## Aspartic proteinase oryzasin-1 (Os05g0567100_5) in Zea mays

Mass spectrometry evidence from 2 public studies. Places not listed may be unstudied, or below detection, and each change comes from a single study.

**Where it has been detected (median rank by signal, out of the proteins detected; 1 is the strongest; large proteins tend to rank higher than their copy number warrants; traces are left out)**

- callus — #940 of 1400 (1 study)
- embryo — #1100 of 1700 (1 study)

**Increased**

- mature zygotic embryos of maize Tuxpeño VS-535 vs immature zygotic embryos of maize Tuxpeño VS-535; mature embryo vs immature embryo: 4.3-fold (n=3)
- roots of greenhouse-grown maize plants inoculated with Andropogon virginicus soil rhizobiota; live vs autoclaved Andropogon inoculum, both under drought: 2.1-fold (n=3)